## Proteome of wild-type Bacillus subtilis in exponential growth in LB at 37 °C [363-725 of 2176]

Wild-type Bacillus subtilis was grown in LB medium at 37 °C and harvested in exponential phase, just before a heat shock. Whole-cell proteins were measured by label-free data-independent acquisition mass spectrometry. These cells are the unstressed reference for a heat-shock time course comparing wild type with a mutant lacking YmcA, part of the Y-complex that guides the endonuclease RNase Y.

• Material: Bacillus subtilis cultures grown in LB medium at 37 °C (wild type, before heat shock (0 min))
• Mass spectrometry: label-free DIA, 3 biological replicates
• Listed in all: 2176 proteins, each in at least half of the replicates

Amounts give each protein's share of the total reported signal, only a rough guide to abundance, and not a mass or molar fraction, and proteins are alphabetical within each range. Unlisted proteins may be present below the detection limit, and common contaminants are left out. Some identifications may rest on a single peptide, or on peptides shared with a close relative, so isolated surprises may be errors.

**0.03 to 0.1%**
acoB (Acetoin:2,6-dichlorophenolindophenol oxidoreductase subunit beta) [O34591]; adk (Adenylate kinase) [P16304]; alsT (Amino-acid carrier protein AlsT) [Q45068]; argD (Acetylornithine aminotransferase) [P36839]; atpC (ATP synthase epsilon chain) [P37812]; bdbD (Disulfide bond formation protein D) [O32218]; bshB2 (Probable N-acetyl-alpha-D-glucosaminyl L-malate deacetylase 2) [O31857]; cdsA (Phosphatidate cytidylyltransferase) [O31752]; cshB (DEAD-box ATP-dependent RNA helicase CshB) [P54475]; cspC (Cold shock protein CspC) [P39158]; cspD (Cold shock protein CspD) [P51777]; dapB (4-hydroxy-tetrahydrodipicolinate reductase) [P42976]; dck (Deoxyadenosine/deoxycytidine kinase) [P37529]; der (GTPase Der) [P50743]; dltD (Protein DltD) [P39578]; dnaA (Chromosomal replication initiator protein DnaA) [P05648]; dxs (1-deoxy-D-xylulose-5-phosphate synthase) [P54523]; est (Carboxylesterase) [O32232]; etfA (Electron transfer flavoprotein subunit alpha) [P94551].
fabL (Enoyl-[acyl-carrier-protein] reductase [NADPH] FabL) [P71079]; feuA (Iron-uptake system-binding protein) [P40409]; ffh (Signal recognition particle protein) [P37105]; fhuD (Iron(3+)-hydroxamate-binding protein FhuD) [P37580]; ftsA (Cell division protein FtsA) [P28264]; ftsX (Cell division protein FtsX) [O34876]; ftsY (Signal recognition particle receptor FtsY) [P51835]; gabD (Succinate-semialdehyde dehydrogenase [NADP(+)]) [P94428]; glcK (Glucokinase) [P54495]; glpX (Fructose-1,6-bisphosphatase class 2) [Q03224]; grpE (Protein GrpE) [P15874]; gyrB (DNA gyrase subunit B) [P05652]; hemC (Porphobilinogen deaminase) [P16616]; htpG (Chaperone protein HtpG) [P46208]; htpX (Protease HtpX homolog) [O31657]; hutI (Imidazolonepropionase) [P42084]; hutU (Urocanate hydratase) [P25503]; ispH (4-hydroxy-3-methylbut-2-enyl diphosphate reductase) [P54473]; kbl (8-amino-7-oxononanoate synthase 1) [O31777].
ldh (L-lactate dehydrogenase) [P13714]; licH (Probable 6-phospho-beta-glucosidase) [P46320]; lon1 (Lon protease 1) [P37945]; lplJ (Lipoate-protein ligase LplJ) [O07608]; lytE (Probable peptidoglycan endopeptidase LytE) [P54421]; manA (Mannose-6-phosphate isomerase ManA) [O31646]; map (Methionine aminopeptidase 1) [P19994]; mapB (Methionine aminopeptidase 2) [O34484]; miaB (tRNA-2-methylthio-N(6)-dimethylallyladenosine synthase) [O31778]; mntA (Manganese-binding lipoprotein MntA) [O34385]; mntR (HTH-type transcriptional regulator MntR) [P54512]; mtlD (Mannitol-1-phosphate 5-dehydrogenase) [P42957]; mtnA (Methylthioribose-1-phosphate isomerase) [O31662]; murE (UDP-N-acetylmuramoyl-L-alanyl-D-glutamate--2,6-diaminopimelate ligase) [Q03523]; nrdF (Ribonucleoside-diphosphate reductase subunit beta) [P50621]; nrdR (Transcriptional repressor NrdR) [Q45549]; nrnA (Bifunctional oligoribonuclease and PAP phosphatase NrnA) [O34600]; panB (3-methyl-2-oxobutanoate hydroxymethyltransferase) [P52996]; patB (Cystathionine beta-lyase PatB) [Q08432].
pbpC (Penicillin-binding protein 3) [P42971]; pcrA (ATP-dependent DNA helicase PcrA) [O34580]; pdhI (Pyruvate dehydrogenase inhibitor) [Q45063]; pdp (Pyrimidine-nucleoside phosphorylase) [P39142]; pdxK (Pyridoxine kinase) [P39610]; pgsA (CDP-diacylglycerol--glycerol-3-phosphate 3-phosphatidyltransferase) [P46322]; phoE (Uncharacterized phosphatase PhoE) [O07617]; plsC (1-acyl-sn-glycerol-3-phosphate acyltransferase) [O07584]; plsX (Phosphate acyltransferase) [P71018]; pncB (Nicotinate phosphoribosyltransferase) [O32090]; ppiB (Peptidyl-prolyl cis-trans isomerase B) [P35137]; prfB (Peptide chain release factor 2) [P28367]; prkC (Serine/threonine-protein kinase PrkC) [O34507]; queA (S-adenosylmethionine:tRNA ribosyltransferase-isomerase) [O32054]; rbgA (Ribosome biogenesis GTPase A) [O31743]; rbsC (Ribose import permease protein RbsC) [P36948]; rbsK (Ribokinase) [P36945]; rnr (Ribonuclease R) [O32231]; rpmGA (Large ribosomal subunit protein bL33A) [P56849].
rpmI (Large ribosomal subunit protein bL35) [P55874]; rpoE (DNA-directed RNA polymerase subunit delta) [P12464]; rpsT (Small ribosomal subunit protein bS20) [P21477]; rsmA (Ribosomal RNA small subunit methyltransferase A) [P37468]; rsmG (Ribosomal RNA small subunit methyltransferase G) [P25813]; rsmH (Ribosomal RNA small subunit methyltransferase H) [Q07876]; sdaAB (Probable L-serine dehydratase, beta chain) [O34635]; sepF (Cell division protein SepF) [O31728]; sinR (HTH-type transcriptional regulator SinR) [P06533]; sodA (Superoxide dismutase [Mn]) [P54375]; speB (Agmatinase) [P70999]; ssbA (Single-stranded DNA-binding protein A) [P37455]; sufS (Cysteine desulfurase SufS) [O32164]; sufU (Zinc-dependent sulfurtransferase SufU) [O32163]; swrC (Swarming motility protein SwrC) [O31501]; tagF (Teichoic acid poly(glycerol phosphate) polymerase) [P13485]; tcdA (tRNA threonylcarbamoyladenosine dehydratase) [O32037]; tgt (Queuine tRNA-ribosyltransferase) [O32053]; topA (DNA topoisomerase 1) [P39814].
trmFO (Methylenetetrahydrofolate--tRNA-(uracil-5-)-methyltransferase TrmFO) [P39815]; trxA (Thioredoxin) [P14949]; tsaD (tRNA N6-adenosine threonylcarbamoyltransferase) [O05518]; yaaK (Nucleoid-associated protein YaaK) [P24281]; yckB (Probable ABC transporter extracellular-binding protein YckB) [P42400]; ydbP (Thioredoxin-like protein YdbP) [P96611]; ydcI (Uncharacterized protein YdcI) [O31489]; yddK (Uncharacterized protein YddK) [P96648]; yerH (Uncharacterized lipoprotein YerH) [O34629]; yfmJ (Putative NADP-dependent oxidoreductase YfmJ) [O34812]; yfmT (Benzaldehyde dehydrogenase YfmT) [O06478]; yhfQ (Putative ABC transporter substrate-binding lipoprotein YhfQ) [C0SP94]; yjjA (Uncharacterized protein YjjA) [O34394]; yjoA (Uncharacterized protein YjoA) [O34334]; ykwC (Uncharacterized oxidoreductase YkwC) [O34948]; ymdB (2',3'-cyclic-nucleotide 2'-phosphodiesterase) [O31775]; ynzC (UPF0291 protein YnzC) [O31818]; yodC (Putative NAD(P)H nitroreductase YodC) [P81102]; yonI (SPbeta prophage-derived uncharacterized protein YonI) [O31949].
ypbS (Uncharacterized protein YpbS) [P54160]; ypsC (Putative RNA methyltransferase YpsC) [P50840]; yqeH (Uncharacterized protein YqeH) [P54453]; yqjE (Uncharacterized protein YqjE) [P54542]; ytcI (Uncharacterized acyl--CoA ligase YtcI) [C0SPB0]; ytpQ (UPF0354 protein YtpQ) [O34496]; ytxG (UPF0478 protein YtxG) [P40779]; yuaE (Uncharacterized protein YuaE) [O32078]; yutK (Uncharacterized transporter YutK) [O32115]; yvcT (Probable 2-ketogluconate reductase) [O32264]; yvrC (Uncharacterized ABC transporter substrate-binding lipoprotein YvrC) [O34805]; ywtE (5-amino-6-(5-phospho-D-ribitylamino)uracil phosphatase YwtE) [P96741]; yxiF (Uncharacterized protein YxiF) [P42298]; yxxD (Immunity protein YxxD) [P40737].

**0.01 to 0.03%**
acoC (Dihydrolipoyllysine-residue acetyltransferase component of acetoin cleaving system) [O31550]; ampS (Aminopeptidase AmpS) [P39762]; argG (Argininosuccinate synthase) [O34347]; atpB (ATP synthase subunit a) [P37813]; bdr (Bacilliredoxin reductase Bdr) [P50736]; bfmBAA (2-oxoisovalerate dehydrogenase subunit alpha) [P37940]; bfmBC (Dihydrolipoyl dehydrogenase) [P54533]; bglA (Aryl-phospho-beta-D-glucosidase BglA) [P42973]; brxB (Bacilliredoxin BrxB) [P54534]; bshA (N-acetyl-alpha-D-glucosaminyl L-malate synthase) [P42982]; bshC (Putative cysteine ligase BshC) [P55342]; buk (Probable butyrate kinase) [P54532]; ccdB (Protein CcdB) [P45709]; cdaR (CdaA regulatory protein CdaR) [O34659]; cgoX (Coproporphyrinogen III oxidase) [P32397]; cheV (Chemotaxis protein CheV) [P37599]; cheW (Chemotaxis protein CheW) [P39802]; cinA (Putative competence-damage inducible protein) [P46323]; comEB (ComE operon protein 2) [P32393]; cpfC (Coproporphyrin III ferrochelatase) [P32396]; csbB (Putative glycosyltransferase CsbB) [Q45539]; ctc (General stress protein Ctc) [P14194]; ctpA (Carboxy-terminal processing protease CtpA) [O34666].
cutI (Copper-binding protein CutI) [P94431]; cwlO (Peptidoglycan DL-endopeptidase CwlO) [P40767]; cypB (Bifunctional cytochrome P450/NADPH--P450 reductase 2) [O08336]; dagK (Diacylglycerol kinase) [O31502]; dbpA (ATP-dependent RNA helicase DbpA) [P42305]; degS (Signal transduction histidine-protein kinase/phosphatase DegS) [P13799]; degV (Protein DegV) [P32436]; dhbC (Isochorismate synthase DhbC) [P45744]; dltB (Teichoic acid D-alanyltransferase) [P39580]; dnaX (DNA polymerase III subunit tau) [P09122]; dppE (Dipeptide-binding protein DppE) [P26906]; dus2 (Probable tRNA-dihydrouridine synthase 2) [O31546]; dxr (1-deoxy-D-xylulose 5-phosphate reductoisomerase) [O31753]; era (GTPase Era) [P42182]; ezrA (Septation ring formation regulator EzrA) [O34894]; fabHB (Beta-ketoacyl-[acyl-carrier-protein] synthase III 2) [O07600]; fabZ (3-hydroxyacyl-[acyl-carrier-protein] dehydratase FabZ) [P94584]; fadE (Probable acyl-CoA dehydrogenase) [O32176]; flgG (Flagellar basal-body rod protein FlgG) [P23446]; fruK (1-phosphofructokinase) [O31714]; ftsE (Cell division ATP-binding protein FtsE) [O34814]; glpF (Glycerol uptake facilitator protein) [P18156]; glpT (Glycerol-3-phosphate transporter) [P37948].
gltA (Glutamate synthase [NADPH] large chain) [P39812]; gntK (Gluconokinase) [P12011]; hemAT (Heme-based aerotactic transducer HemAT) [O07621]; hisC (Histidinol-phosphate aminotransferase) [P17731]; hit (Protein hit) [O07513]; hmoA (Heme-degrading monooxygenase HmoA) [O31534]; hom (Homoserine dehydrogenase) [P19582]; hprK (HPr kinase/phosphorylase) [O34483]; hslO (33 kDa chaperonin) [P37565]; ilvK (Branched-chain-amino-acid aminotransferase 2) [P39576]; iolA (Malonate-semialdehyde dehydrogenase) [P42412]; iolD (3D-(3,5/4)-trihydroxycyclohexane-1,2-dione hydrolase) [P42415]; iolR (HTH-type transcriptional regulator IolR) [P46337]; iolU (scyllo-inositol 2-dehydrogenase (NADP(+)) IolU) [O05265]; iolW (scyllo-inositol 2-dehydrogenase (NADP(+)) IolW) [O32223]; ispF (2-C-methyl-D-erythritol 2,4-cyclodiphosphate synthase) [Q06756]; khpB (RNA-binding protein KhpB) [Q01620]; ligA (DNA ligase) [O31498]; lipM (Octanoyltransferase LipM) [P54511]; lutP (L-lactate permease) [P71067]; luxS (S-ribosylhomocysteine lyase) [O34667]; lytF (Peptidoglycan endopeptidase LytF) [O07532]; mcpA (Methyl-accepting chemotaxis protein McpA) [P39214].
menD (2-succinyl-5-enolpyruvyl-6-hydroxy-3-cyclohexene-1-carboxylate synthase) [P23970]; metN (Methionine import ATP-binding protein MetN) [O32169]; metP (Methionine import system permease protein MetP) [O32168]; mfd (Transcription-repair-coupling factor) [P37474]; mgtE (Magnesium transporter MgtE) [O34442]; mleN (Malate-2H(+)/Na(+)-lactate antiporter) [P54571]; mnaA (UDP-N-acetylglucosamine 2-epimerase) [P39131]; mnmE (tRNA modification GTPase MnmE) [P25811]; mreC (Cell shape-determining protein MreC) [Q01466]; mtnK (Methylthioribose kinase) [O31663]; murAB (UDP-N-acetylglucosamine 1-carboxyvinyltransferase 2) [P19670]; mutSB (Putative endonuclease MutS2) [P94545]; nadK2 (NAD kinase 2) [O34934]; nfo (Probable endonuclease 4) [P54476]; nudF (ADP-ribose pyrophosphatase) [P54570]; opuAC (Glycine betaine-binding protein OpuAC) [P46922]; panC (Pantothenate synthetase) [P52998]; parC (DNA topoisomerase 4 subunit A) [Q45066]; parE (DNA topoisomerase 4 subunit B) [Q59192]; pbpB (Penicillin-binding protein 2B) [Q07868]; pbpD (Penicillin-binding protein 4) [P40750]; pckA (Phosphoenolpyruvate carboxykinase (ATP)) [P54418]; pdaC (Peptidoglycan-N-acetylmuramic acid deacetylase PdaC) [O34798].
pepA (Probable cytosol aminopeptidase) [O32106]; pepT (Peptidase T) [P55179]; perR (Peroxide operon regulator) [P71086]; pksJ (Polyketide synthase PksJ) [P40806]; polA (DNA polymerase I) [O34996]; polC (DNA polymerase III PolC-type) [P13267]; proA (Gamma-glutamyl phosphate reductase) [P39821]; purH (Bifunctional purine biosynthesis protein PurH) [P12048]; purT (Formate-dependent phosphoribosylglycinamide formyltransferase) [P39771]; purU (Formyltetrahydrofolate deformylase) [O34990]; pyrAA (Carbamoyl phosphate synthase pyrimidine-specific small chain) [P25993]; pyrAB (Carbamoyl phosphate synthase pyrimidine-specific large chain) [P25994]; qcrA (Menaquinol:cytochrome c reductase iron-sulfur subunit) [P46911]; queC (7-cyano-7-deazaguanine synthase) [O31675]; queF (NADPH-dependent 7-cyano-7-deazaguanine reductase) [O31678]; rasP (Regulator of sigma-W protease RasP) [O31754]; recN (DNA repair protein RecN) [P17894]; relA (GTP pyrophosphokinase) [O54408]; ribC (Bifunctional riboflavin kinase/FMN adenylyltransferase) [P54575]; rimM (Ribosome maturation factor RimM) [O31740]; rlmCD (23S rRNA (uracil-C(5))-methyltransferase RlmCD) [O31503]; rlmN (Probable dual-specificity RNA methyltransferase RlmN) [O34617]; rluB (Ribosomal large subunit pseudouridine synthase B) [P35159].
rnc (Ribonuclease 3) [P51833]; rocF (Arginase) [P39138]; rok (Repressor Rok) [O34857]; rpe (Ribulose-phosphate 3-epimerase) [O34557]; rpmJ (Large ribosomal subunit protein bL36) [P20278]; rpoZ (DNA-directed RNA polymerase subunit omega) [O35011]; rsbRA (RsbT co-antagonist protein RsbRA) [P42409]; rsbRB (RsbT co-antagonist protein RsbRB) [O34860]; rsbT (Serine/threonine-protein kinase RsbT) [P42411]; rsmB (Probable ribosomal RNA small subunit methyltransferase B) [P94464]; ruvA (Holliday junction branch migration complex subunit RuvA) [O05392]; secDF (Protein translocase subunit SecDF) [O32047]; sftA (DNA translocase SftA) [C0SP86]; sigB (RNA polymerase sigma-B factor) [P06574]; smc (Chromosome partition protein Smc) [P51834]; soj (Sporulation initiation inhibitor protein Soj) [P37522]; speA (Arginine decarboxylase) [P21885]; spo0F (Sporulation initiation phosphotransferase F) [P06628]; spo0J (Stage 0 sporulation protein J) [P26497]; sppA (Putative signal peptide peptidase SppA) [O34525]; spx (Global transcriptional regulator Spx) [O31602]; srfAC (Surfactin synthase subunit 3) [Q08787]; tagE (Poly(glycerol-phosphate) alpha-glucosyltransferase) [P13484].
tagH (Teichoic acids export ATP-binding protein TagH) [P42954]; tagT (Polyisoprenyl-teichoic acid--peptidoglycan teichoic acid transferase TagT) [Q7WY78]; tagV (Polyisoprenyl-teichoic acid--peptidoglycan teichoic acid transferase TagV) [P96499]; thiD (Hydroxymethylpyrimidine/phosphomethylpyrimidine kinase) [O31620]; thiI (Probable tRNA sulfurtransferase) [O34595]; thrC (Threonine synthase) [P04990]; topB (DNA topoisomerase 3) [P96583]; trmR (tRNA 5-hydroxyuridine methyltransferase) [O32036]; uvrA (UvrABC system protein A) [O34863]; uvrB (UvrABC system protein B) [P37954]; walR (Transcriptional regulatory protein WalR) [P37478]; yaaR (Uncharacterized protein YaaR) [P37539]; yabN (Uncharacterized protein YabN) [P37556]; yacO (Putative TrmH family tRNA/rRNA methyltransferase YacO) [Q06753]; ybcI (Uncharacterized protein YbcI) [O34380]; ybfF (Uncharacterized protein YbfF) [O31446]; yceD (General stress protein 16U) [P80875]; yclF (Uncharacterized transporter YclF) [P94408]; ycsA (Probable tartrate dehydrogenase/decarboxylase) [P42958]; ydbJ (Uncharacterized ABC transporter ATP-binding protein YdbJ) [P96605]; ydeE (Uncharacterized HTH-type transcriptional regulator YdeE) [P96662]; ydeS (Uncharacterized HTH-type transcriptional regulator YdeS) [P96676]; ydiP (Type II methyltransferase M2.BsuMI) [O34680].
ydjI (Uncharacterized protein YdjI) [O34789]; yebC (Uncharacterized protein YebC) [O34341]; yeeB (Putative ATP-dependent helicase YeeB) [O34469]; yerA (Putative adenine deaminase YerA) [O34909]; yfkM (General stress protein 18) [P80876]; yfmL (Probable ATP-dependent RNA helicase YfmL) [O34750]; yfmM (Uncharacterized ABC transporter ATP-binding protein YfmM) [O34512]; yfmR (Uncharacterized ABC transporter ATP-binding protein YfmR) [O06476]; yfmS (Putative sensory transducer protein YfmS) [O06477]; ygxA (Uncharacterized protein YgxA) [Q04385]; yhaM (3'-5' exoribonuclease YhaM) [O07521]; yhbJ (Putative efflux system component YhbJ) [O31593]; yhcH (Uncharacterized ABC transporter ATP-binding protein YhcH) [P54592]; yhdP (UPF0053 protein YhdP) [O07585]; yhfE (Putative aminopeptidase YhfE) [O07603]; yitI (Uncharacterized N-acetyltransferase YitI) [O06744]; yjcG (Putative phosphoesterase YjcG) [O31629]; yjcH (Uncharacterized protein YjcH) [O31630]; yjlB (Uncharacterized protein YjlB) [O34612]; yjqA (Uncharacterized protein YjqA) [O34593]; yknX (Putative efflux system component YknX) [O31710]; ykrK (Uncharacterized protein YkrK) [O31656]; ylbA (Uncharacterized protein YlbA) [O34743].
ylyB (Uncharacterized RNA pseudouridine synthase YlyB) [Q45480]; ymfF (Probable inactive metalloprotease YmfF) [O31764]; ymfH (Uncharacterized zinc protease YmfH) [O31766]; ymfM (Uncharacterized membrane protein YmfM) [O31771]; ynbB (Uncharacterized protein YnbB) [P94479]; yodI (Uncharacterized protein YodI) [O34654]; yojF (Uncharacterized protein YojF) [O31858]; yonS (SPbeta prophage-derived uncharacterized lipoprotein YonS) [O31942]; yopQ (SPbeta prophage-derived uncharacterized protein YopQ) [O34448]; ypjD (Uncharacterized protein YpjD) [P42979]; ypoP (Uncharacterized HTH-type transcriptional regulator YpoP) [P54182]; ypuA (Uncharacterized protein YpuA) [P31847]; ypvA (Probable ATP-dependent helicase YpvA) [P50831]; ypwA (Carboxypeptidase 1) [P50848]; yqeG (Probable phosphatase YqeG) [P54452]; yqeI (Probable RNA-binding protein YqeI) [P54454]; yqfL (Putative pyruvate, phosphate dikinase regulatory protein) [P54470]; yqfO (GTP cyclohydrolase 1 type 2 homolog) [P54472]; yqgA (Cell wall-binding protein YqgA) [P54484]; yqhT (Uncharacterized peptidase YqhT) [P54518]; yqiI (Uncharacterized protein YqiI) [P54525]; yqiS (Probable phosphate butyryltransferase) [P54530]; yqzD (Uncharacterized protein YqzD) [O32022].
yraA (Putative cysteine protease YraA) [O06006]; yrbF (Sec translocon accessory complex subunit YrbF) [O32052]; ysdB (Sigma-w pathway protein YsdB) [P94520]; ysdC (Putative aminopeptidase YsdC) [P94521]; ytbE (Uncharacterized oxidoreductase YtbE) [O34678]; ytjP (Putative dipeptidase YtjP) [O34944]; ytkP (Probable cysteine synthase) [O34476]; ytqA (Uncharacterized protein YtqA) [O35008]; ytwF (Putative sulfurtransferase YtwF) [O32072]; ytxH (Uncharacterized protein YtxH) [P40780]; yubF (Uncharacterized membrane protein YubF) [O32082]; yukJ (Uncharacterized protein YukJ) [C0SPB1]; yurQ (Uncharacterized protein YurQ) [O32158]; yusI (Uncharacterized protein YusI) [O32175]; yutF (5'-nucleotidase YutF) [O32125]; yutI (Putative nitrogen fixation protein YutI) [O32119]; yutJ (NADH dehydrogenase-like protein YutJ) [O32117]; yvbH (Uncharacterized protein YvbH) [O32245]; yvbJ (Uncharacterized membrane protein YvbJ) [O32247]; yvlB (Uncharacterized protein YvlB) [O34628]; yvqK (Corrinoid adenosyltransferase) [O34899]; yvrD (Uncharacterized oxidoreductase YvrD) [O34782]; ywhC (Putative zinc metalloprotease YwhC) [P70995].
ywiB (Uncharacterized beta-barrel protein YwiB) [O07624]; ywpF (Uncharacterized protein YwpF) [P94588]; yxjI (Uncharacterized protein YxjI) [P94352]; yxnB (Uncharacterized protein YxnB) [O34704]; yydB (Uncharacterized metallophosphoesterase-like protein YydB) [Q45600].